Title: hCG_1995540, HCG1995540, isoform CRA_a in Homo sapiens [A0A024R0J7]

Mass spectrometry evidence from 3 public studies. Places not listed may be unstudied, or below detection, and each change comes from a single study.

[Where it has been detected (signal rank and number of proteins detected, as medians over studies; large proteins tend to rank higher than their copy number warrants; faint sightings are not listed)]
- blood platelets [no. 2200 of 4100 (1 study)]
- T2 cells [no. 2400 of 4700 (1 study)]

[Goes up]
- surface proteins of human monocyte-derived macrophages differentiated in culture from CD14+ blood monocytes; interferon gamma (M1 polarisation) vs M-CSF-only control: 2.7-fold (n=2)